Drosophila melanogaster Dmel\CG12499, Nucleolar pre-ribosomal-associated protein 1 [Q9VD07]

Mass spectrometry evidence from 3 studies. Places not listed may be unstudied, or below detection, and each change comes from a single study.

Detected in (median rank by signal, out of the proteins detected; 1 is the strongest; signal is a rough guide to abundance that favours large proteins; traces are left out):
* larva; #2900 of 5000 (1 study)
* prepupa; #3700 of 6900 (1 study)

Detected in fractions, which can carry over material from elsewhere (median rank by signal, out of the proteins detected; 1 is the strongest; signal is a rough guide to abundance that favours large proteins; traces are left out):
* Kc167 cells, nucleus; #220 of 3600 (1 study)

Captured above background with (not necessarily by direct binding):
* UV crosslinked vs non-crosslinked, in oligo-dT polyA+ RNA pull-downs from Drosophila S2 cells: 14x (n=3)
* formaldehyde crosslinked vs non-crosslinked, in oligo-dT polyA+ RNA pull-downs from Drosophila S2 cells: 4.7x (n=3)